I79_004653, Inositol 1,4,5-trisphosphate receptor in Cricetulus griseus

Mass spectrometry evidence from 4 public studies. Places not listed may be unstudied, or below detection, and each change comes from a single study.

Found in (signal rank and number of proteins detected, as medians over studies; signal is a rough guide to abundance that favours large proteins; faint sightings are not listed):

CHO-K1GS cells: no. 820 of 4700 (1 study)
CHO-K1 cells: no. 2100 of 4200 (2 studies, 1700 to 2500)

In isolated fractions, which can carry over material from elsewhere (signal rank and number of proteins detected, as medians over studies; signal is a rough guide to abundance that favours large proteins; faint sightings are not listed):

CHO cells, subcellular fractions pooled: no. 1300 of 4600 (1 study)